M0WNB1 – AAA domain-containing protein, Hordeum vulgare

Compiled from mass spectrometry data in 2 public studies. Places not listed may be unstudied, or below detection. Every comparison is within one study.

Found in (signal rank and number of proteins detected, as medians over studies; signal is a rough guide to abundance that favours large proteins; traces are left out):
  root tip: #410 of 3900 (1 study)
  root: #300 of 1900 (1 study)
  shoot: #300 of 1800 (1 study)

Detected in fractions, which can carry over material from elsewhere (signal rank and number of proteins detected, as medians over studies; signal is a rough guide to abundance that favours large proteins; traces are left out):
  root tip, chromosomes: #960 of 3400 (1 study)
  root tip, chromosome-depleted fraction: #1100 of 4200 (1 study)